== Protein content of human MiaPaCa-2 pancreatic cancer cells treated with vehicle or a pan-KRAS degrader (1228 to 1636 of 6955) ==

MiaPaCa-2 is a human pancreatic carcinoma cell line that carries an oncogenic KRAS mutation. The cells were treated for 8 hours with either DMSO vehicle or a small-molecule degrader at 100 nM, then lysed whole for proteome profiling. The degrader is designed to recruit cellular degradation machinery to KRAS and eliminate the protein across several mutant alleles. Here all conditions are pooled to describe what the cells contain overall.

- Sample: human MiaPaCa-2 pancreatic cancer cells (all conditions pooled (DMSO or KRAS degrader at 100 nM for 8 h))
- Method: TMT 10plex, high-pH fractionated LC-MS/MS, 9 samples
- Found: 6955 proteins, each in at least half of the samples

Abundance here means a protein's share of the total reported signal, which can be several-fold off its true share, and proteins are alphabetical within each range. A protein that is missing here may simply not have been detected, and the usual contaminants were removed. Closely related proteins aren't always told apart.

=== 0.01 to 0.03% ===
ATP-binding cassette sub-family F member 3 (ABCF3); Short/branched chain specific acyl-CoA dehydrogenase, mitochondrial (ACADSB); Arf-GAP with coiled-coil, ANK repeat and PH domain-containing protein 2 (ACAP2); Acetyl-CoA acetyltransferase, cytosolic (ACAT2); Long-chain-fatty-acid--CoA ligase 1 (ACSL1); Aminoacylase-1 (ACY1); Disintegrin and metalloproteinase domain-containing protein 10 (ADAM10); Disintegrin and metalloproteinase domain-containing protein 9 (ADAM9); Adenosine kinase (ADK); Proteasomal ubiquitin receptor ADRM1 (ADRM1); ATPase family gene 2 protein homolog A (AFG2A); Acylglycerol kinase, mitochondrial (AGK); Aminoacyl tRNA synthase complex-interacting multifunctional protein 2 (AIMP2); Adenylate kinase isoenzyme 1 (AK1); A-kinase anchor protein 12 (AKAP12); Aldo-keto reductase family 1 member A1 (AKR1A1); Aldo-keto reductase family 1 member C1 (AKR1C1/AKR1C2/AKR1C3); Aldehyde dehydrogenase X, mitochondrial (ALDH1B1); Aldehyde dehydrogenase family 3 member A2 (ALDH3A2); Succinate-semialdehyde dehydrogenase, mitochondrial (ALDH5A1); Methylmalonate-semialdehyde/malonate-semialdehyde dehydrogenase [acylating], mitochondrial (ALDH6A1); Anaphase-promoting complex subunit 1 (ANAPC1); Ankyrin repeat domain-containing protein 50 (ANKRD50); Acidic leucine-rich nuclear phosphoprotein 32 family member A (ANP32A); AP-1 complex subunit mu-1 (AP1M1).
Methylthioribulose-1-phosphate dehydratase (APIP); Adenine phosphoribosyltransferase (APRT); Rho GTPase-activating protein 35 (ARHGAP35); Actin-related protein 2/3 complex subunit 3 (ARPC3); Actin-related protein 2/3 complex subunit 5 (ARPC5); Set1/Ash2 histone methyltransferase complex subunit ASH2 (ASH2L); Aspartyl/asparaginyl beta-hydroxylase (ASPH); ATPase family AAA domain-containing protein 3A (ATAD3A); V-type proton ATPase subunit C 1 (ATP6V1C1); Ataxin-10 (ATXN10); BAR/IMD domain-containing adapter protein 2 (BAIAP2); Basal cell adhesion molecule (BCAM); Breast cancer anti-estrogen resistance protein 3 (BCAR3); Branched-chain-amino-acid aminotransferase, mitochondrial (BCAT2); 2-oxoisovalerate dehydrogenase subunit alpha, mitochondrial (BCKDHA); Bcl-2-like protein 13 (BCL2L13); Bleomycin hydrolase (BLMH); Bromodomain-containing protein 4 (BRD4); TATA-binding protein-associated factor 172 (BTAF1); Bystin (BYSL); Calretinin (CALB2); Caspase-8 (CASP8); Caveolae-associated protein 2 (CAVIN2); Cystathionine beta-synthase (CBS); Coiled-coil domain-containing protein 124 (CCDC124).
Coiled-coil domain-containing protein 6 (CCDC6); Cell division control protein 42 homolog (CDC42); Parafibromin (CDC73); Centrosomal protein of 55 kDa (CEP55); Chromodomain-helicase-DNA-binding protein 8 (CHD8); Charged multivesicular body protein 4a (CHMP4A); Protein CIP2A (CIP2A); Cytoskeleton-associated protein 2 (CKAP2); Creatine kinase U-type, mitochondrial (CKMT1A); CLIP-associating protein 2 (CLASP2); UMP-CMP kinase (CMPK1); Cap-specific mRNA (nucleoside-2'-O-)-methyltransferase 1 (CMTR1); Protein canopy homolog 2 (CNPY2); Coatomer subunit gamma-2 (COPG2); COP9 signalosome complex subunit 3 (COPS3); COP9 signalosome complex subunit 5 (COPS5); Cytochrome c oxidase subunit 4 isoform 1, mitochondrial (COX4I1); Cleavage and polyadenylation specificity factor subunit 3 (CPSF3); Crooked neck-like protein 1 (CRNKL1); Quinone oxidoreductase (CRYZ); Tyrosine-protein kinase CSK (CSK); Casein kinase II subunit alpha' (CSNK2A2); Casein kinase II subunit beta (CSNK2B); Beta-catenin-like protein 1 (CTNNBL1); CTP synthase 2 (CTPS2).
RNA polymerase-associated protein CTR9 homolog (CTR9); Cullin-5 (CUL5); Cytochrome c1, heme protein, mitochondrial (CYC1); Lanosterol 14-alpha demethylase (CYP51A1); CYFIP-related Rac1 interactor B (CYRIB); DAZ-associated protein 1 (DAZAP1); Probable ATP-dependent RNA helicase DDX41 (DDX41); Probable ATP-dependent RNA helicase DDX47 (DDX47); ATP-dependent RNA helicase DDX54 (DDX54); 2,4-dienoyl-CoA reductase [(3E)-enoyl-CoA-producing], mitochondrial (DECR1); DENN domain-containing protein 5B (DENND5B); Density-regulated protein (DENR); Deoxyribose-phosphate aldolase (DERA); DNA fragmentation factor subunit alpha (DFFA); 2-oxoadipate dehydrogenase complex component E1 (DHTKD1); Pre-mRNA-splicing factor ATP-dependent RNA helicase DHX16 (DHX16); ATP-dependent RNA helicase DHX8 (DHX8); Exosome complex exonuclease RRP44 (DIS3); DIS3-like exonuclease 2 (DIS3L2); H/ACA ribonucleoprotein complex subunit DKC1 (DKC1); Dihydrolipoyllysine-residue acetyltransferase component of pyruvate dehydrogenase complex, mitochondrial (DLAT); DnaJ homolog subfamily B member 11 (DNAJB11); Developmentally-regulated GTP-binding protein 1 (DRG1); Desmoplakin (DSP); Cytoplasmic dynein 1 light intermediate chain 1 (DYNC1LI1).
Dynein light chain 1, cytoplasmic (DYNLL1); Endothelial differentiation-related factor 1 (EDF1); Eukaryotic translation elongation factor 1 epsilon-1 (EEF1E1); EF-hand domain-containing protein D2 (EFHD2); EH domain-containing protein 4 (EHD4); Translation initiation factor eIF2B subunit gamma (EIF2B3); Eukaryotic translation initiation factor 4 gamma 3 (EIF4G3); Elongator complex protein 2 (ELP2); Gamma-enolase (ENO2); Alpha-endosulfine (ENSA); E1A-binding protein p400 (EP400); Erlin-1 (ERLIN1); Exocyst complex component 2 (EXOC2); Exocyst complex component 7 (EXOC7); FAS-associated factor 1 (FAF1); Fanconi anemia group I protein (FANCI); Phenylalanine--tRNA ligase alpha subunit (FARSA); Squalene synthase (FDFT1); Farnesyl pyrophosphate synthase (FDPS); Flap endonuclease 1 (FEN1); Fermitin family homolog 2 (FERMT2); Pre-mRNA 3'-end-processing factor FIP1 (FIP1L1); Peptidyl-prolyl cis-trans isomerase FKBP9 (FKBP9); Flotillin-1 (FLOT1); Formin-like protein 2 (FMNL2).
Ferritin light chain (FTL); Polypeptide N-acetylgalactosaminyltransferase 2 (GALNT2); GRIP and coiled-coil domain-containing protein 2 (GCC2); Gem-associated protein 4 (GEMIN4); GDP-mannose 4,6 dehydratase (GMDS); Guanine nucleotide-binding protein-like 1 (GNL1); Guanine nucleotide-binding protein-like 3 (GNL3); Golgin subfamily A member 3 (GOLGA3); Glyoxylate reductase/hydroxypyruvate reductase (GRHPR); GrpE protein homolog 1, mitochondrial (GRPEL1); Glutathione reductase, mitochondrial (GSR); Glutathione S-transferase kappa 1 (GSTK1); Glutathione S-transferase Mu 1 (GSTM1); Glutathione S-transferase Mu 3 (GSTM3); General transcription factor IIF subunit 1 (GTF2F1); General transcription factor 3C polypeptide 5 (GTF3C5); HEAT repeat-containing protein 3 (HEATR3); Heme-binding protein 1 (HEBP1); Lymphoid-specific helicase (HELLS); E3 ubiquitin-protein ligase HERC2 (HERC2); Probable E3 ubiquitin-protein ligase HERC4 (HERC4); 3-hydroxyisobutyryl-CoA hydrolase, mitochondrial (HIBCH); Signal peptide peptidase (HM13); Non-histone chromosomal protein HMG-14 (HMGN1); Heterogeneous nuclear ribonucleoprotein H2 (HNRNPH2).
Protein Hook homolog 3 (HOOK3); 3-hydroxyacyl-CoA dehydrogenase type-2 (HSD17B10); Estradiol 17-beta-dehydrogenase 11 (HSD17B11); Very-long-chain 3-oxoacyl-CoA reductase (HSD17B12); Hydroxysteroid dehydrogenase-like protein 2 (HSDL2); Heat shock 70 kDa protein 14 (HSPA14); Isocitrate dehydrogenase [NAD] subunit beta, mitochondrial (IDH3B); Isopentenyl-diphosphate Delta-isomerase 1 (IDI1); Integrator complex subunit 13 (INTS13); Integrator complex subunit 3 (INTS3); Importin-11 (IPO11); Inositol-3-phosphate synthase 1 (ISYNA1); Isovaleryl-CoA dehydrogenase, mitochondrial (IVD); Jupiter microtubule associated homolog 1 (JPT1); Kinesin-like protein KIF15 (KIF15); Kinesin-like protein KIF1A (KIF1A); Kinesin-like protein KIF20A (KIF20A); Kinesin-like protein KIF20B (KIF20B); Kinesin-like protein KIF2C (KIF2C); Importin subunit alpha-7 (KPNA6); Kynurenine--oxoglutarate transaminase 3 (KYAT3); L-2-hydroxyglutarate dehydrogenase, mitochondrial (L2HGDH); Leucine--tRNA ligase, mitochondrial (LARS2); Ribosomal biogenesis protein LAS1L (LAS1L); Leucine-rich repeat-containing protein 40 (LRRC40).
Luc7-like protein 3 (LUC7L3); Melanoma-associated antigen D2 (MAGED2); Alpha-mannosidase 2 (MAN2A1); MAP7 domain-containing protein 1 (MAP7D1); Mitogen-activated protein kinase 1 (MAPK1); Methionine adenosyltransferase 2 subunit beta (MAT2B); Mediator of RNA polymerase II transcription subunit 1 (MED1); Mitofusin-2 (MFN2); [F-actin]-monooxygenase MICAL3 (MICAL3); Malectin (MLEC); MMS19 nucleotide excision repair protein homolog (MMS19); Protein MON2 homolog (MON2); Helicase MOV-10 (MOV10); U3 small nucleolar ribonucleoprotein protein MPP10 (MPHOSPH10); Double-strand break repair protein MRE11 (MRE11); Large ribosomal subunit protein uL1m (MRPL1); Large ribosomal subunit protein uL11m (MRPL11); Large ribosomal subunit protein mL37 (MRPL37); Large ribosomal subunit protein mL39 (MRPL39); mRNA turnover protein 4 homolog (MRTO4); DNA mismatch repair protein Msh3 (MSH3); Mitochondrial carrier homolog 2 (MTCH2); Microtubule cross-linking factor 1 (MTCL1); Myotrophin (MTPN); N-alpha-acetyltransferase 10 (NAA10).
N-alpha-acetyltransferase 25, NatB auxiliary subunit (NAA25); N-alpha-acetyltransferase 50 (NAA50); NEDD8-activating enzyme E1 regulatory subunit (NAE1); NBAS subunit of NRZ tethering complex (NBAS); Condensin complex subunit 2 (NCAPH); SH2/SH3 adapter protein NCK1 (NCK1); NADH dehydrogenase [ubiquinone] 1 alpha subcomplex subunit 10, mitochondrial (NDUFA10); NADH dehydrogenase [ubiquinone] 1 alpha subcomplex assembly factor 2 (NDUFAF2); NADH dehydrogenase [ubiquinone] 1 beta subcomplex subunit 10 (NDUFB10); NADH dehydrogenase [ubiquinone] iron-sulfur protein 3, mitochondrial (NDUFS3); Neudesin (NENF); Nestin (NES); Neurofibromin (NF1); Protein NipSnap homolog 1 (NIPSNAP1); Neurolysin, mitochondrial (NLN); Nucleolar complex protein 3 homolog (NOC3L); Nucleolar protein 10 (NOL10); Nucleolar protein 11 (NOL11); Nucleolar protein 14 (NOP14); Nucleolar protein 16 (NOP16); Sterol-4-alpha-carboxylate 3-dehydrogenase, decarboxylating (NSDHL); Cytosolic purine 5'-nucleotidase (NT5C2); Nuclear ubiquitous casein and cyclin-dependent kinase substrate 1 (NUCKS1); Nuclear pore complex protein Nup50 (NUP50); Nuclear pore complex protein Nup88 (NUP88).
Nuclear transport factor 2 (NUTF2); Inositol polyphosphate 5-phosphatase OCRL (OCRL); Succinyl-CoA:3-ketoacid coenzyme A transferase 1, mitochondrial (OXCT1); Poly(A) polymerase alpha (PAPOLA); Protein polybromo-1 (PBRM1); Protein-L-isoaspartate(D-aspartate) O-methyltransferase (PCMT1); PEST proteolytic signal-containing nuclear protein (PCNP); 28 kDa heat- and acid-stable phosphoprotein (PDAP1); Protein disulfide-isomerase A5 (PDIA5); PDZ and LIM domain protein 5 (PDLIM5); PDZ and LIM domain protein 7 (PDLIM7); Prefoldin subunit 5 (PFDN5); Profilin-2 (PFN2); Serine/threonine-protein phosphatase PGAM5, mitochondrial (PGAM5); Phosphopentomutase (PGM2); Membrane-associated progesterone receptor component 1 (PGRMC1); PHD finger protein 3 (PHF3); PHD finger protein 6 (PHF6); Phosphorylase b kinase regulatory subunit beta (PHKB); Phosphatidylinositol-binding clathrin assembly protein (PICALM); Phosphatidylinositol 4-phosphate 3-kinase C2 domain-containing subunit alpha (PIK3C2A); Phosphoinositide 3-kinase regulatory subunit 4 (PIK3R4); Phosphatidylinositol transfer protein alpha isoform (PITPNA); Phospholipase B-like 1 (PLBD1); 1-phosphatidylinositol 4,5-bisphosphate phosphodiesterase beta-3 (PLCB3).
Mitochondrial-processing peptidase subunit beta (PMPCB); Podocalyxin (PODXL); Protein O-glucosyltransferase 3 (POGLUT3); Pogo transposable element with ZNF domain (POGZ); DNA polymerase delta subunit 3 (POLD3); DNA-directed RNA polymerase I subunit RPA49 (POLR1E); Peptidyl-prolyl cis-trans isomerase D (PPID); Serine/threonine-protein phosphatase 1 regulatory subunit 10 (PPP1R10); Neurabin-2 (PPP1R9B); Serine/threonine-protein phosphatase 4 regulatory subunit 3A (PPP4R3A); Serine/threonine-protein phosphatase 6 catalytic subunit (PPP6C); Serine/threonine-protein phosphatase 6 regulatory subunit 3 (PPP6R3); Protein PRRC2B (PRRC2B); Proteasome subunit alpha type-2 (PSMA2); 26S proteasome non-ATPase regulatory subunit 7 (PSMD7); 26S proteasome non-ATPase regulatory subunit 8 (PSMD8); Proteasome activator complex subunit 2 (PSME2); Prostaglandin E synthase 3 (PTGES3); Tyrosine-protein phosphatase non-receptor type 1 (PTPN1); Tyrosine-protein phosphatase non-receptor type 12 (PTPN12); Receptor-type tyrosine-protein phosphatase F (PTPRF); Pumilio homolog 3 (PUM3); Pyrroline-5-carboxylate reductase 2 (PYCR2); Ras-related protein Rab-13 (RAB13); Ras-related protein Rab-14 (RAB14).
Ras-related protein Rab-35 (RAB35); Rac GTPase-activating protein 1 (RACGAP1); Ras-related protein Rap-1b (RAP1B/RAP1BL); Ras-associated and pleckstrin homology domains-containing protein 1 (RAPH1); Ribonucleoprotein PTB-binding 1 (RAVER1); Retinoblastoma-associated protein (RB1); Histone-binding protein RBBP4 (RBBP4); E3 ubiquitin-protein ligase RBBP6 (RBBP6); RNA-binding protein 15 (RBM15); Splicing factor 45 (RBM17); Probable RNA-binding protein 19 (RBM19); Replication factor C subunit 2 (RFC2); Transforming protein RhoA (RHOA); Rho-related GTP-binding protein RhoC (RHOC); mRNA cap guanine-N(7) methyltransferase (RNMT); Large ribosomal subunit protein eL22 (RPL22); Large ribosomal subunit protein eL29 (RPL29); Large ribosomal subunit protein eL31 (RPL31); Large ribosomal subunit protein eL34 (RPL34); Large ribosomal subunit protein uL29 (RPL35); Large ribosomal subunit protein eL33 (RPL35A); Large ribosomal subunit protein eL42 (RPL36A); Large ribosomal subunit protein P2 (RPLP2); Small ribosomal subunit protein uS11 (RPS14); Small ribosomal subunit protein eS21 (RPS21).
Small ribosomal subunit protein eS24 (RPS24); Small ribosomal subunit protein eS27 (RPS27); Reticulon-4 (RTN4); Phosphatidylinositol-3-phosphatase SAC1 (SACM1L); Scaffold attachment factor B2 (SAFB2); Deoxynucleoside triphosphate triphosphohydrolase SAMHD1 (SAMHD1); Protein SCAF11 (SCAF11); Lysosome membrane protein 2 (SCARB2); Protein transport protein Sec24C (SEC24C); Protein transport protein Sec31A (SEC31A); Protein transport protein Sec61 subunit alpha isoform 1 (SEC61A1/SEC61A2); Translocation protein SEC62 (SEC62); Nucleoporin SEH1 (SEH1L); Septin-2 (SEPTIN2); Leukocyte elastase inhibitor (SERPINB1); Serpin B8 (SERPINB8); Probable helicase senataxin (SETX); Splicing factor 3A subunit 2 (SF3A2); 14-3-3 protein sigma (SFN); Paired amphipathic helix protein Sin3a (SIN3A); Tricarboxylate transport protein, mitochondrial (SLC25A1); Mitochondrial adenyl nucleotide antiporter SLC25A24 (SLC25A24); Anion exchange protein 2 (SLC4A2); SWI/SNF-related matrix-associated actin-dependent regulator of chromatin subfamily A member 4 (SMARCA4); SWI/SNF complex subunit SMARCC2 (SMARCC2).
Survival of motor neuron-related-splicing factor 30 (SMNDC1); Synaptosomal-associated protein 29 (SNAP29); Small nuclear ribonucleoprotein Sm D2 (SNRPD2); Superoxide dismutase [Mn], mitochondrial (SOD2); Sorbitol dehydrogenase (SORD); Msx2-interacting protein (SPEN); SLIT-ROBO Rho GTPase-activating protein 1 (SRGAP1); Signal recognition particle 9 kDa protein (SRP9); Serine/arginine-rich splicing factor 5 (SRSF5); Serine/arginine-rich splicing factor 6 (SRSF6); Serine/arginine-rich splicing factor 7 (SRSF7); Serine/arginine-rich splicing factor 9 (SRSF9); Spermatid perinuclear RNA-binding protein (STRBP); Succinate--CoA ligase [ADP-forming] subunit beta, mitochondrial (SUCLA2); Surfeit locus protein 6 (SURF6); Switch-associated protein 70 (SWAP70); Protein TANC2 (TANC2); Transducin beta-like protein 2 (TBL2); Transducin beta-like protein 3 (TBL3); FAST kinase domain-containing protein 4 (TBRG4); Telomeric repeat-binding factor 2-interacting protein 1 (TERF2IP); Testis-expressed protein 10 (TEX10); Transcription factor A, mitochondrial (TFAM); Dimethyladenosine transferase 2, mitochondrial (TFB2M); Protein TFG (TFG).
THO complex subunit 5 (THOC5); THUMP domain-containing protein 1 (THUMPD1); Transmembrane emp24 domain-containing protein 9 (TMED9); Transmembrane protein 214 (TMEM214); Transportin-3 (TNPO3); Mitochondrial import receptor subunit TOM34 (TOMM34); Cellular tumor antigen p53 (TP53); Tropomyosin alpha-4 chain (TPM4); Transformer-2 protein homolog beta (TRA2B); E3 ubiquitin-protein ligase TRIM33 (TRIM33); Telomerase RNA component interacting RNase (TRIR); tRNA (adenine(58)-N(1))-methyltransferase non-catalytic subunit TRM6 (TRMT6); Translin (TSN); Tetratricopeptide repeat protein 28 (TTC28); Gamma-tubulin complex component 2 (TUBGCP2); Twinfilin-2 (TWF2); Gamma-taxilin (TXLNG); Thymidylate synthase (TYMS); NEDD8-activating enzyme E1 catalytic subunit (UBA3); SUMO-conjugating enzyme UBC9 (UBE2I); Ubiquitin-conjugating enzyme E2 K (UBE2K); Ubiquitin-conjugating enzyme E2 Z (UBE2Z); Ubiquitin-protein ligase E3A (UBE3A); Ubiquitin-protein ligase E3C (UBE3C); Ubiquitin-like domain-containing CTD phosphatase 1 (UBLCP1).
E3 ubiquitin-protein ligase UBR2 (UBR2); UBX domain-containing protein 4 (UBXN4); UBX domain-containing protein 7 (UBXN7); Uroporphyrinogen decarboxylase (UROD); Ubiquitin carboxyl-terminal hydrolase 10 (USP10); Ubiquitin carboxyl-terminal hydrolase 15 (USP15); Ubiquitin carboxyl-terminal hydrolase 34 (USP34); Ubiquitin carboxyl-terminal hydrolase 39 (USP39); U3 small nucleolar RNA-associated protein 18 homolog (UTP18); U3 small nucleolar RNA-associated protein 6 homolog (UTP6); Synaptic vesicle membrane protein VAT-1 homolog (VAT1); Guanine nucleotide exchange factor VAV2 (VAV2); Protein virilizer homolog (VIRMA); Vacuolar protein sorting-associated protein 45 (VPS45); Vacuolar protein sorting-associated protein 4B (VPS4B); WASH complex subunit 5 (WASHC5); WD repeat-containing protein 18 (WDR18); WD repeat-containing protein 36 (WDR36); WD repeat-containing protein 43 (WDR43); WD repeat-containing protein 44 (WDR44); WD repeat-containing protein 46 (WDR46); WD repeat-containing protein 82 (WDR82); ATPase WRNIP1 (WRNIP1); Tyrosine--tRNA ligase, mitochondrial (YARS2); ATP-dependent zinc metalloprotease YME1L1 (YME1L1).
YTH domain-containing family protein 2 (YTHDF2); Zinc finger CCCH domain-containing protein 11A (ZC3H11A); Zinc finger FYVE domain-containing protein 16 (ZFYVE16); MYND-type zinc finger-containing chromatin reader ZMYND8 (ZMYND8); BUB3-interacting and GLEBS motif-containing protein ZNF207 (ZNF207); Zinc finger protein 217 (ZNF217); DBIRD complex subunit ZNF326 (ZNF326); Zyxin (ZYX); Zinc finger ZZ-type and EF-hand domain-containing protein 1 (ZZEF1).